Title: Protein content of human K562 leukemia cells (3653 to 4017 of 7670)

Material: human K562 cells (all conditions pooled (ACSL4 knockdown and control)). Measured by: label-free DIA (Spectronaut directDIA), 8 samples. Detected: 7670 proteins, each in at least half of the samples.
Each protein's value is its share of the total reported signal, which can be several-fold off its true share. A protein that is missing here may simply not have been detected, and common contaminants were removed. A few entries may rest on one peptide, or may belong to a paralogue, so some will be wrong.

3653. MRS2 – Magnesium transporter MRS2 homolog, mitochondrial — 19 ppm
3654. NOM1 – Nucleolar MIF4G domain-containing protein 1 — 19 ppm
3655. SCAMP2 – Secretory carrier-associated membrane protein 2 — 19 ppm
3656. GBA1 – Lysosomal acid glucosylceramidase — 19 ppm
3657. ALG1 – Chitobiosyldiphosphodolichol beta-mannosyltransferase — 19 ppm
3658. TRAM1 – Translocating chain-associated membrane protein 1 — 19 ppm
3659. ELL – RNA polymerase II elongation factor ELL — 19 ppm
3660. GAB2 – GRB2-associated-binding protein 2 — 19 ppm
3661. MPV17L2 – Mpv17-like protein 2 — 19 ppm
3662. PRKRIP1 – PRKR-interacting protein 1 — 19 ppm
3663. WTAP – Pre-mRNA-splicing regulator WTAP — 19 ppm
3664. SDE2 – Splicing regulator SDE2 — 19 ppm
3665. ERBIN – Erbin — 19 ppm
3666. DYNLRB1 – Dynein light chain roadblock-type 1 — 19 ppm
3667. BANF1 – Barrier-to-autointegration factor — 19 ppm
3668. MNAT1 – CDK-activating kinase assembly factor MAT1 — 19 ppm
3669. RBM6 – RNA-binding protein 6 — 19 ppm
3670. NUDT19 – Acyl-coenzyme A diphosphatase NUDT19 — 19 ppm
3671. AAR2 – Protein AAR2 homolog — 19 ppm
3672. WDR55 – WD repeat-containing protein 55 — 19 ppm
3673. ASMTL – Probable bifunctional dTTP/UTP pyrophosphatase/methyltransferase protein — 19 ppm
3674. PPFIBP1 – Liprin-beta-1 — 19 ppm
3675. SUB1 – Activated RNA polymerase II transcriptional coactivator p15 — 19 ppm
3676. ARL6IP6 – ADP-ribosylation factor-like protein 6-interacting protein 6 — 19 ppm
3677. CD53 – Leukocyte surface antigen CD53 — 19 ppm
3678. SRBD1 – S1 RNA-binding domain-containing protein 1 — 19 ppm
3679. UBE2Q1 – Ubiquitin-conjugating enzyme E2 Q1 — 19 ppm
3680. PACS1 – Phosphofurin acidic cluster sorting protein 1 — 19 ppm
3681. ACSS1 – Acetyl-coenzyme A synthetase 2-like, mitochondrial — 19 ppm
3682. RPAP1 – RNA polymerase II-associated protein 1 — 18 ppm
3683. PEX14 – Peroxisomal membrane protein PEX14 — 18 ppm
3684. BAX – Apoptosis regulator BAX — 18 ppm
3685. ATP7A – Copper-transporting ATPase 1 — 18 ppm
3686. FBXL20 – F-box/LRR-repeat protein 20 — 18 ppm
3687. PGGT1B – Geranylgeranyl transferase type-1 subunit beta — 18 ppm
3688. MED17 – Mediator of RNA polymerase II transcription subunit 17 — 18 ppm
3689. PHF19 – PHD finger protein 19 — 18 ppm
3690. RBM4 – RNA-binding protein 4 — 18 ppm
3691. LYRM4 – LYR motif-containing protein 4 — 18 ppm
3692. TNKS1BP1 – 182 kDa tankyrase-1-binding protein — 18 ppm
3693. NEU1 – Sialidase-1 — 18 ppm
3694. DNM3 – Dynamin-3 — 18 ppm
3695. CBR4 – 3-oxoacyl-[acyl-carrier-protein] reductase — 18 ppm
3696. DCAKD – Dephospho-CoA kinase domain-containing protein — 18 ppm
3697. GNAQ – Guanine nucleotide-binding protein G(q) subunit alpha — 18 ppm
3698. AGL – Glycogen debranching enzyme — 18 ppm
3699. NAA20 – N-alpha-acetyltransferase 20 — 18 ppm
3700. GRPEL2 – GrpE protein homolog 2, mitochondrial — 18 ppm
3701. MED18 – Mediator of RNA polymerase II transcription subunit 18 — 18 ppm
3702. RPP25L – Ribonuclease P protein subunit p25-like protein — 18 ppm
3703. MRPL10 – Large ribosomal subunit protein uL10m — 18 ppm
3704. TRADD – Tumor necrosis factor receptor type 1-associated DEATH domain protein — 18 ppm
3705. AKR1C2 – Aldo-keto reductase family 1 member C2 — 18 ppm
3706. SNCA – Alpha-synuclein — 18 ppm
3707. AACS – Acetoacetyl-CoA synthetase — 18 ppm
3708. PC – Pyruvate carboxylase, mitochondrial — 18 ppm
3709. NOL12 – Nucleolar protein 12 — 18 ppm
3710. MRPL49 – Large ribosomal subunit protein mL49 — 18 ppm
3711. RBBP9 – Serine hydrolase RBBP9 — 18 ppm
3712. ZFAND3 – AN1-type zinc finger protein 3 — 18 ppm
3713. DMTN – Dematin — 18 ppm
3714. DYSF – Dysferlin — 18 ppm
3715. YEATS4 – YEATS domain-containing protein 4 — 18 ppm
3716. IRF2BPL – Probable E3 ubiquitin-protein ligase IRF2BPL — 18 ppm
3717. CFH – Complement factor H — 18 ppm
3718. P4HA2 – Prolyl 4-hydroxylase subunit alpha-2 — 18 ppm
3719. RPS6KB1 – Ribosomal protein S6 kinase beta-1 — 18 ppm
3720. NADK – NAD kinase — 18 ppm
3721. SLC52A2 – Solute carrier family 52, riboflavin transporter, member 2 — 18 ppm
3722. ETHE1 – Persulfide dioxygenase ETHE1, mitochondrial — 18 ppm
3723. NPC2 – NPC intracellular cholesterol transporter 2 — 18 ppm
3724. DYNC1LI2 – Cytoplasmic dynein 1 light intermediate chain 2 — 18 ppm
3725. ERF – ETS domain-containing transcription factor ERF — 18 ppm
3726. HS2ST1 – Heparan sulfate 2-O-sulfotransferase 1 — 18 ppm
3727. ESS2 – Splicing factor ESS-2 homolog — 18 ppm
3728. ABCC1 – Multidrug resistance-associated protein 1 — 18 ppm
3729. GOSR1 – Golgi SNAP receptor complex member 1 — 18 ppm
3730. NFYC – Nuclear transcription factor Y subunit gamma — 18 ppm
3731. NSMCE4A – Non-structural maintenance of chromosomes element 4 homolog A — 18 ppm
3732. C18orf21 – UPF0711 protein C18orf21 — 18 ppm
3733. PRKAR1B – cAMP-dependent protein kinase type I-beta regulatory subunit — 18 ppm
3734. NT5C – 5'(3')-deoxyribonucleotidase, cytosolic type — 18 ppm
3735. PHF3 – PHD finger protein 3 — 18 ppm
3736. PLCG1 – 1-phosphatidylinositol 4,5-bisphosphate phosphodiesterase gamma-1 — 18 ppm
3737. KDSR – 3-ketodihydrosphingosine reductase — 18 ppm
3738. EEIG2 – EEIG family member 2 — 18 ppm
3739. PRRC2B – Protein PRRC2B — 18 ppm
3740. GINS4 – DNA replication complex GINS protein SLD5 — 18 ppm
3741. STAT6 – Signal transducer and activator of transcription 6 — 18 ppm
3742. NAV1 – Neuron navigator 1 — 18 ppm
3743. NCAPD3 – Condensin-2 complex subunit D3 — 18 ppm
3744. QRICH1 – Transcriptional regulator QRICH1 — 18 ppm
3745. RFESD – Rieske domain-containing protein — 18 ppm
3746. SHC1 – SHC-transforming protein 1 — 18 ppm
3747. MIPEP – Mitochondrial intermediate peptidase — 18 ppm
3748. WDR75 – WD repeat-containing protein 75 — 18 ppm
3749. C19orf47 – Uncharacterized protein C19orf47 — 18 ppm
3750. ARHGAP4 – Rho GTPase-activating protein 4 — 18 ppm
3751. VPS35L – VPS35 endosomal protein-sorting factor-like — 18 ppm
3752. PIK3R2 – Phosphatidylinositol 3-kinase regulatory subunit beta — 18 ppm
3753. RAB6A – Ras-related protein Rab-6A — 18 ppm
3754. TMEM245 – Transmembrane protein 245 — 18 ppm
3755. ANK1 – Ankyrin-1 — 18 ppm
3756. RTN4IP1 – NAD(P)H oxidoreductase RTN4IP1, mitochondrial — 18 ppm
3757. INTS10 – Integrator complex subunit 10 — 18 ppm
3758. HLTF – Helicase-like transcription factor — 18 ppm
3759. GPATCH11 – G patch domain-containing protein 11 — 18 ppm
3760. DDX31 – ATP-dependent DNA helicase DDX31 — 18 ppm
3761. MEN1 – Menin — 18 ppm
3762. NUFIP1 – FMR1-interacting protein NUFIP1 — 18 ppm
3763. TOLLIP – Toll-interacting protein — 18 ppm
3764. TJP1 – Tight junction protein 1 — 18 ppm
3765. ORC1 – Origin recognition complex subunit 1 — 18 ppm
3766. GABARAP – Gamma-aminobutyric acid receptor-associated protein — 18 ppm
3767. WIPI2 – WD repeat domain phosphoinositide-interacting protein 2 — 18 ppm
3768. PIN1 – Peptidyl-prolyl cis-trans isomerase NIMA-interacting 1 — 18 ppm
3769. HECTD1 – E3 ubiquitin-protein ligase HECTD1 — 18 ppm
3770. CCNA2 – Cyclin-A2 — 18 ppm
3771. OBSL1 – Obscurin-like protein 1 — 18 ppm
3772. LCMT1 – Leucine carboxyl methyltransferase 1 — 18 ppm
3773. XRN1 – 5'-3' exoribonuclease 1 — 18 ppm
3774. RCN2 – Reticulocalbin-2 — 18 ppm
3775. RIOK1 – Serine/threonine-protein kinase RIO1 — 18 ppm
3776. CCNH – Cyclin-H — 18 ppm
3777. UFSP2 – Ufm1-specific protease 2 — 18 ppm
3778. TMLHE – Trimethyllysine dioxygenase, mitochondrial — 18 ppm
3779. FASTKD1 – FAST kinase domain-containing protein 1, mitochondrial — 18 ppm
3780. MTPN – Myotrophin — 18 ppm
3781. RECQL5 – ATP-dependent DNA helicase Q5 — 18 ppm
3782. BCORL1 – BCL-6 corepressor-like protein 1 — 18 ppm
3783. COX6B1 – Cytochrome c oxidase subunit 6B1 — 18 ppm
3784. EXOC1 – Exocyst complex component 1 — 18 ppm
3785. ASRGL1 – Isoaspartyl peptidase/L-asparaginase — 18 ppm
3786. PPP1R9B – Neurabin-2 — 18 ppm
3787. ILVBL – 2-hydroxyacyl-CoA lyase 2 — 18 ppm
3788. PRKCQ – Protein kinase C theta type — 18 ppm
3789. FAM120B – Constitutive coactivator of peroxisome proliferator-activated receptor gamma — 18 ppm
3790. REL – Proto-oncogene c-Rel — 18 ppm
3791. CMTR1 – Cap-specific mRNA (nucleoside-2'-O-)-methyltransferase 1 — 17 ppm
3792. CBX2 – Chromobox protein homolog 2 — 17 ppm
3793. RAB3IL1 – Guanine nucleotide exchange factor for Rab-3A — 17 ppm
3794. PGRMC1 – Membrane-associated progesterone receptor component 1 — 17 ppm
3795. MPV17 – Mitochondrial inner membrane protein Mpv17 — 17 ppm
3796. CHMP7 – Charged multivesicular body protein 7 — 17 ppm
3797. BRD2 – Bromodomain-containing protein 2 — 17 ppm
3798. CA13 – Carbonic anhydrase 13 — 17 ppm
3799. TMEM164 – Transmembrane protein 164 — 17 ppm
3800. WDR43 – WD repeat-containing protein 43 — 17 ppm
3801. RSF1 – Remodeling and spacing factor 1 — 17 ppm
3802. TACC3 – Transforming acidic coiled-coil-containing protein 3 — 17 ppm
3803. ELOVL1 – Very long chain fatty acid elongase 1 — 17 ppm
3804. GTF2H3 – General transcription factor IIH subunit 3 — 17 ppm
3805. NAA35 – N-alpha-acetyltransferase 35, NatC auxiliary subunit — 17 ppm
3806. UCK1 – Uridine-cytidine kinase 1 — 17 ppm
3807. ABCB8 – Mitochondrial potassium channel ATP-binding subunit — 17 ppm
3808. YTHDC2 – 3'-5' RNA helicase YTHDC2 — 17 ppm
3809. ALKBH6 – Probable RNA/DNA demethylase ALKBH6 — 17 ppm
3810. GIT2 – ARF GTPase-activating protein GIT2 — 17 ppm
3811. HNRNPCL3/HNRNPCL1/HNRNPCL4 – Heterogeneous nuclear ribonucleoprotein C-like 3 — 17 ppm
3812. NDUFS8 – NADH dehydrogenase [ubiquinone] iron-sulfur protein 8, mitochondrial — 17 ppm
3813. ELF1 – ETS-related transcription factor Elf-1 — 17 ppm
3814. CSMD1 – CUB and sushi domain-containing protein 1 — 17 ppm
3815. SP1 – Transcription factor Sp1 — 17 ppm
3816. TMEM258 – Dolichyl-diphosphooligosaccharide--protein glycosyltransferase subunit TMEM258 — 17 ppm, found in 7 of 8
3817. PHKG2 – Phosphorylase b kinase gamma catalytic chain, liver/testis isoform — 17 ppm
3818. MADD – MAP kinase-activating death domain protein — 17 ppm
3819. SETD3 – Actin-histidine N-methyltransferase — 17 ppm
3820. NAT14 – Probable N-acetyltransferase 14 — 17 ppm
3821. SRGAP2 – SLIT-ROBO Rho GTPase-activating protein 2 — 17 ppm
3822. ITGA5 – Integrin alpha-5 — 17 ppm
3823. TSC22D4 – TSC22 domain family protein 4 — 17 ppm
3824. MECR – Enoyl-[acyl-carrier-protein] reductase, mitochondrial — 17 ppm
3825. CBX8 – Chromobox protein homolog 8 — 17 ppm
3826. NIBAN1 – Protein Niban 1 — 17 ppm
3827. GTPBP2 – GTP-binding protein 2 — 17 ppm
3828. CAMK2D – Calcium/calmodulin-dependent protein kinase type II subunit delta — 17 ppm
3829. KIDINS220 – Kinase D-interacting substrate of 220 kDa — 17 ppm
3830. HSP90AB4P – Putative heat shock protein HSP 90-beta 4 — 17 ppm
3831. POTEI – POTE ankyrin domain family member I — 17 ppm
3832. VPS39 – Vam6/Vps39-like protein — 17 ppm
3833. TRAPPC12 – Trafficking protein particle complex subunit 12 — 17 ppm
3834. CFAP298 – Cilia- and flagella-associated protein 298 — 17 ppm
3835. YPEL5 – Protein yippee-like 5 — 17 ppm
3836. MAPK9 – Mitogen-activated protein kinase 9 — 17 ppm
3837. MED23 – Mediator of RNA polymerase II transcription subunit 23 — 17 ppm
3838. RBMX2 – RNA-binding motif protein, X-linked 2 — 17 ppm
3839. POU2F1 – POU domain, class 2, transcription factor 1 — 17 ppm
3840. ADA – Adenosine deaminase — 17 ppm
3841. KNSTRN – Small kinetochore-associated protein — 17 ppm
3842. ANKMY2 – Ankyrin repeat and MYND domain-containing protein 2 — 17 ppm
3843. GLE1 – mRNA export factor GLE1 — 17 ppm
3844. TONSL – Tonsoku-like protein — 17 ppm
3845. GRIPAP1 – GRIP1-associated protein 1 — 17 ppm
3846. MRPL35 – Large ribosomal subunit protein bL35m — 17 ppm
3847. AMFR – E3 ubiquitin-protein ligase AMFR — 17 ppm
3848. NOL10 – Nucleolar protein 10 — 17 ppm
3849. SLMAP – Sarcolemmal membrane-associated protein — 17 ppm
3850. DCP2 – m7GpppN-mRNA hydrolase — 17 ppm
3851. PALM2AKAP2 – PALM2-AKAP2 fusion protein — 17 ppm, found in 6 of 8
3852. VKORC1 – Vitamin K epoxide reductase complex subunit 1 — 17 ppm
3853. TRIM21 – E3 ubiquitin-protein ligase TRIM21 — 17 ppm
3854. RAD18 – E3 ubiquitin-protein ligase RAD18 — 17 ppm
3855. LONP2 – Lon protease homolog 2, peroxisomal — 17 ppm
3856. MOB4 – MOB-like protein phocein — 17 ppm
3857. CCNL2 – Cyclin-L2 — 17 ppm
3858. ARIH1 – E3 ubiquitin-protein ligase ARIH1 — 17 ppm
3859. CTDSPL2 – CTD small phosphatase-like protein 2 — 17 ppm
3860. CLN6 – Ceroid-lipofuscinosis neuronal protein 6 — 17 ppm
3861. CMTM7 – CKLF-like MARVEL transmembrane domain-containing protein 7 — 17 ppm
3862. ERMAP – Erythroid membrane-associated protein — 17 ppm
3863. CD55 – Complement decay-accelerating factor — 17 ppm
3864. NDRG2 – Protein NDRG2 — 17 ppm
3865. OSBPL11 – Oxysterol-binding protein-related protein 11 — 17 ppm
3866. VMP1 – Vacuole membrane protein 1 — 17 ppm
3867. CFAP184 – Cilia- and flagella-associated protein 184 — 17 ppm
3868. BLM – RecQ-like DNA helicase BLM — 17 ppm
3869. MED12 – Mediator of RNA polymerase II transcription subunit 12 — 17 ppm
3870. SHCBP1 – SHC SH2 domain-binding protein 1 — 17 ppm
3871. COLGALT2 – Procollagen galactosyltransferase 2 — 17 ppm
3872. PIEZO1 – Piezo-type mechanosensitive ion channel component 1 — 17 ppm
3873. LMF2 – Lipase maturation factor 2 — 17 ppm
3874. ACAD8 – Isobutyryl-CoA dehydrogenase, mitochondrial — 17 ppm
3875. STARD3NL – STARD3 N-terminal-like protein — 17 ppm
3876. BRPF1 – Peregrin — 17 ppm
3877. STIL – SCL-interrupting locus protein — 17 ppm
3878. BCL7B – B-cell CLL/lymphoma 7 protein family member B — 17 ppm
3879. PPFIA1 – Liprin-alpha-1 — 17 ppm
3880. TMEM63A – Mechanosensitive cation channel TMEM63A — 17 ppm
3881. TOP3A – DNA topoisomerase 3-alpha — 17 ppm
3882. LPCAT2 – Lysophosphatidylcholine acyltransferase 2 — 17 ppm
3883. SAMD1 – Sterile alpha motif domain-containing protein 1 — 17 ppm
3884. NNMT – Nicotinamide N-methyltransferase — 17 ppm
3885. L1RE1 – LINE-1 retrotransposable element ORF1 protein — 17 ppm
3886. GNPNAT1 – Glucosamine 6-phosphate N-acetyltransferase — 17 ppm
3887. ZNF687 – Zinc finger protein 687 — 17 ppm
3888. COMMD2 – COMM domain-containing protein 2 — 17 ppm
3889. PHIP – PH-interacting protein — 17 ppm
3890. HSPA13 – Heat shock 70 kDa protein 13 — 17 ppm
3891. RABIF – Guanine nucleotide exchange factor MSS4 — 17 ppm
3892. AAK1 – AP2-associated protein kinase 1 — 17 ppm
3893. NAA30 – N-alpha-acetyltransferase 30 — 17 ppm
3894. PRKCD – Protein kinase C delta type — 17 ppm
3895. DHRS7 – Dehydrogenase/reductase SDR family member 7 — 17 ppm
3896. MATK – Megakaryocyte-associated tyrosine-protein kinase — 17 ppm
3897. SPEN – Msx2-interacting protein — 17 ppm
3898. CSMD3 – CUB and sushi domain-containing protein 3 — 17 ppm
3899. TBC1D10B – TBC1 domain family member 10B — 17 ppm
3900. RSRC1 – Serine/Arginine-related protein 53 — 16 ppm
3901. CRADD – Death domain-containing protein CRADD — 16 ppm
3902. TRABD – TraB domain-containing protein — 16 ppm
3903. TAF2 – Transcription initiation factor TFIID subunit 2 — 16 ppm
3904. LENG1 – Leukocyte receptor cluster member 1 — 16 ppm
3905. ELOA – Elongin-A — 16 ppm
3906. SPAG7 – Sperm-associated antigen 7 — 16 ppm
3907. KIF13B – Kinesin-like protein KIF13B — 16 ppm
3908. PANK4 – 4'-phosphopantetheine phosphatase — 16 ppm
3909. NIBAN2 – Protein Niban 2 — 16 ppm
3910. NAB2 – NGFI-A-binding protein 2 — 16 ppm
3911. BRAP – BRCA1-associated protein — 16 ppm
3912. CDAN1 – Codanin-1 — 16 ppm
3913. SETD1A – Histone-lysine N-methyltransferase SETD1A — 16 ppm
3914. PI4K2A – Phosphatidylinositol 4-kinase type 2-alpha — 16 ppm
3915. PTDSS1 – Phosphatidylserine synthase 1 — 16 ppm
3916. C5orf22 – UPF0489 protein C5orf22 — 16 ppm
3917. MCM3AP – Germinal-center associated nuclear protein — 16 ppm
3918. VCPIP1 – Deubiquitinating protein VCPIP1 — 16 ppm
3919. ADD3 – Gamma-adducin — 16 ppm
3920. CXXC1 – CXXC-type zinc finger protein 1 — 16 ppm
3921. TIMM17A – Mitochondrial import inner membrane translocase subunit Tim17-A — 16 ppm
3922. TNFAIP2 – Tumor necrosis factor alpha-induced protein 2 — 16 ppm
3923. KBTBD8 – Kelch repeat and BTB domain-containing protein 8 — 16 ppm
3924. SFXN4 – Sideroflexin-4 — 16 ppm
3925. STAG2 – Cohesin subunit SA-2 — 16 ppm
3926. ACOT8 – Acyl-coenzyme A thioesterase 8 — 16 ppm
3927. NHSL3 – NHS-like protein 3 — 16 ppm
3928. SYF2 – Pre-mRNA-splicing factor SYF2 — 16 ppm
3929. GOLGA7 – Golgin subfamily A member 7 — 16 ppm
3930. NFYA – Nuclear transcription factor Y subunit alpha — 16 ppm
3931. WASHC4 – WASH complex subunit 4 — 16 ppm
3932. DTL – Denticleless protein homolog — 16 ppm
3933. TOR1B – Torsin-1B — 16 ppm
3934. TMBIM6 – Bax inhibitor 1 — 16 ppm
3935. NUDT9 – ADP-ribose pyrophosphatase, mitochondrial — 16 ppm
3936. MRPL16 – Large ribosomal subunit protein uL16m — 16 ppm
3937. PLIN2 – Perilipin-2 — 16 ppm
3938. RNF214 – RING finger protein 214 — 16 ppm
3939. SETD2 – Histone-lysine N-methyltransferase SETD2 — 16 ppm
3940. INTS2 – Integrator complex subunit 2 — 16 ppm
3941. MTERF3 – Transcription termination factor 3, mitochondrial — 16 ppm
3942. MFSD5 – Molybdate-anion transporter — 16 ppm
3943. COA6 – Cytochrome c oxidase assembly factor 6 homolog — 16 ppm
3944. BCL7C – B-cell CLL/lymphoma 7 protein family member C — 16 ppm
3945. CAND2 – Cullin-associated NEDD8-dissociated protein 2 — 16 ppm
3946. ELMOD2 – ELMO domain-containing protein 2 — 16 ppm
3947. PNMT – Phenylethanolamine N-methyltransferase — 16 ppm
3948. EHMT2 – Histone-lysine N-methyltransferase EHMT2 — 16 ppm
3949. BPTF – Nucleosome-remodeling factor subunit BPTF — 16 ppm
3950. KLHL22 – Kelch-like protein 22 — 16 ppm
3951. MPI – Mannose-6-phosphate isomerase — 16 ppm
3952. YIF1B – Protein YIF1B — 16 ppm
3953. HECTD3 – E3 ubiquitin-protein ligase HECTD3 — 16 ppm
3954. ANKRD54 – Ankyrin repeat domain-containing protein 54 — 16 ppm
3955. SLC39A1 – Zinc transporter ZIP1 — 16 ppm
3956. ETFDH – Electron transfer flavoprotein-ubiquinone oxidoreductase, mitochondrial — 16 ppm
3957. RNF168 – E3 ubiquitin-protein ligase RNF168 — 16 ppm
3958. SLC39A3 – Zinc transporter ZIP3 — 16 ppm
3959. SDHC – Succinate dehydrogenase cytochrome b560 subunit, mitochondrial — 16 ppm
3960. LRRC4B – Leucine-rich repeat-containing protein 4B — 16 ppm
3961. EXOC8 – Exocyst complex component 8 — 16 ppm
3962. CUL4A – Cullin-4A — 16 ppm
3963. EPPK1 – Epiplakin — 16 ppm
3964. PFKFB4 – 6-phosphofructo-2-kinase/fructose-2,6-bisphosphatase 4 — 16 ppm
3965. FAHD1 – Oxaloacetate tautomerase FAHD1, mitochondrial — 16 ppm
3966. PIGU – GPI-anchor transamidase component PIGU — 16 ppm
3967. FMNL2 – Formin-like protein 2 — 16 ppm
3968. MTHFR – Methylenetetrahydrofolate reductase (NADPH) — 16 ppm
3969. SMAD5 – Mothers against decapentaplegic homolog 5 — 16 ppm
3970. CAMK2B – Calcium/calmodulin-dependent protein kinase type II subunit beta — 16 ppm
3971. ABHD5 – 1-acylglycerol-3-phosphate O-acyltransferase ABHD5 — 16 ppm
3972. FBXO6 – F-box only protein 6 — 16 ppm
3973. RAB13 – Ras-related protein Rab-13 — 16 ppm
3974. DHX57 – Putative ATP-dependent RNA helicase DHX57 — 16 ppm
3975. VPS50 – Syndetin — 16 ppm
3976. RFX1 – MHC class II regulatory factor RFX1 — 16 ppm
3977. NOP9 – Nucleolar protein 9 — 16 ppm
3978. PDE6D – Retinal rod rhodopsin-sensitive cGMP 3',5'-cyclic phosphodiesterase subunit delta — 16 ppm
3979. ABL2 – Tyrosine-protein kinase ABL2 — 16 ppm
3980. DCUN1D1 – DCN1-like protein 1 — 16 ppm
3981. MYO5C – Unconventional myosin-Vc — 16 ppm
3982. TUT4 – Terminal uridylyltransferase 4 — 16 ppm
3983. MEST – Mesoderm-specific transcript homolog protein — 16 ppm
3984. SUMF2 – Inactive C-alpha-formylglycine-generating enzyme 2 — 16 ppm
3985. RPP21 – Ribonuclease P protein subunit p21 — 16 ppm
3986. AGPAT3 – 1-acyl-sn-glycerol-3-phosphate acyltransferase gamma — 16 ppm
3987. DCTN2 – Dynactin subunit 2 — 16 ppm
3988. RBPJ – Recombining binding protein suppressor of hairless — 16 ppm
3989. RING1 – E3 ubiquitin-protein ligase RING1 — 16 ppm
3990. TFPI – Tissue factor pathway inhibitor — 16 ppm
3991. EHMT1 – Histone-lysine N-methyltransferase EHMT1 — 16 ppm
3992. TAF7 – Transcription initiation factor TFIID subunit 7 — 16 ppm
3993. TRMT5 – tRNA (guanine(37)-N(1))-methyltransferase — 16 ppm
3994. JAK2 – Tyrosine-protein kinase JAK2 — 16 ppm
3995. NMRAL1 – NmrA-like family domain-containing protein 1 — 16 ppm
3996. SDF4 – 45 kDa calcium-binding protein — 16 ppm
3997. MT-ND3 – NADH-ubiquinone oxidoreductase chain 3 — 16 ppm
3998. WNK2 – Serine/threonine-protein kinase WNK2 — 16 ppm
3999. NSUN6 – tRNA (cytosine(72)-C(5))-methyltransferase NSUN6 — 16 ppm
4000. CRLF3 – Cytokine receptor-like factor 3 — 16 ppm
4001. RRAGD – Ras-related GTP-binding protein D — 16 ppm
4002. NUP58 – Nucleoporin p58/p45 — 16 ppm
4003. MTHFS – 5-formyltetrahydrofolate cyclo-ligase — 16 ppm
4004. TRAF2 – TNF receptor-associated factor 2 — 16 ppm
4005. MYL4 – Myosin light chain 4 — 16 ppm
4006. C1orf122 – Uncharacterized protein C1orf122 — 16 ppm
4007. SHMT1 – Serine hydroxymethyltransferase, cytosolic — 16 ppm
4008. PKN3 – Serine/threonine-protein kinase N3 — 16 ppm
4009. FBXO17 – F-box only protein 17 — 16 ppm
4010. ATG2A – Autophagy-related protein 2 homolog A — 16 ppm
4011. SNAPIN – SNARE-associated protein Snapin — 16 ppm
4012. CDK4 – Cyclin-dependent kinase 4 — 16 ppm
4013. NME6 – Nucleoside diphosphate kinase 6 — 16 ppm
4014. SEPSECS – O-phosphoseryl-tRNA(Sec) selenium transferase — 16 ppm
4015. INTS14 – Integrator complex subunit 14 — 16 ppm
4016. NHEJ1 – Non-homologous end-joining factor 1 — 16 ppm
4017. EXOC6 – Exocyst complex component 6 — 16 ppm